**ChlADR1 (NADPH-dependent aldehyde reductase 1, chloroplastic) in Arabidopsis thaliana**

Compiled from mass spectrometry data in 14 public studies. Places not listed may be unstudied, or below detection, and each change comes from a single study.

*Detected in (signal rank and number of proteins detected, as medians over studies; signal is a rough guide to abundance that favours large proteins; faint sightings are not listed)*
seed: #11 of 1400 (3 studies, 9 to 17)
dry seed: #30 of 2800 (1 study)
seedling: #840 of 4900 (7 studies, 220 to 3200)

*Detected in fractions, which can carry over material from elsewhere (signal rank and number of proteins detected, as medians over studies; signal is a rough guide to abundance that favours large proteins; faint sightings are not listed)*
seed, polysomes: #9 of 5300 (1 study)
seed, monosomes: #14 of 6300 (1 study)
germinating seed, heat-stable proteome: #56 of 490 (1 study)
hypocotyl, cytosol: #150 of 2900 (1 study)
seed, heat-stable proteome: #46 of 250 (1 study)

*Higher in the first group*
Cvi-0 vs Col-0, imbibed seeds, monosomal fraction — seeds of Arabidopsis thaliana accession Cvi-0 vs seeds of Arabidopsis thaliana accession Col-0 — 3.5x (n=3)
Cvi-0 vs Col-0, imbibed seeds, polysomal fraction — seeds of Arabidopsis thaliana accession Cvi-0 vs seeds of Arabidopsis thaliana accession Col-0 — 2.9x (n=3)
rof1 rof2 double mutant vs wild type, both at 22 °C — rof1 rof2 double mutant Arabidopsis thaliana seedlings vs wild-type Arabidopsis thaliana seedlings — 2.3x (n=3)

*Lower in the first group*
YFP-AFP2 overexpression vs Col-0 wild type — dry seeds of Arabidopsis thaliana — 2.3x (n=3)
YFP-AFP2 overexpression vs dwa1 dwa2 double mutant, both in dwa1 dwa2 background — dry seeds of Arabidopsis thaliana — 2x (n=3)
48 h vs 26 h after imbibition — seeds of Arabidopsis thaliana Col-0 — 3.2x (n=3)
72 h vs 48 h after imbibition — seeds of Arabidopsis thaliana Col-0 — 4.1x (n=3)
24 h white light vs 0 h (etiolated) — whole seedlings of Arabidopsis thaliana Col-0 grown 3 days in the dark — 2.4x (n=3)
48 h white light vs 0 h (etiolated) — whole seedlings of Arabidopsis thaliana Col-0 grown 3 days in the dark — 3.3x (n=3)
72 h white light vs 0 h (etiolated) — whole seedlings of Arabidopsis thaliana Col-0 grown 3 days in the dark — 2.2x (n=3)
96 h white light vs 0 h (etiolated) — whole seedlings of Arabidopsis thaliana Col-0 grown 3 days in the dark — 3.3x (n=3)
heterozygous uS10c deletion vs wild type — 3-day-old Arabidopsis thaliana seedlings — 3x (n=3)
bpg2 mutant with heterozygous uS10c deletion vs wild type — 3-day-old Arabidopsis thaliana seedlings — 1.9x (n=3)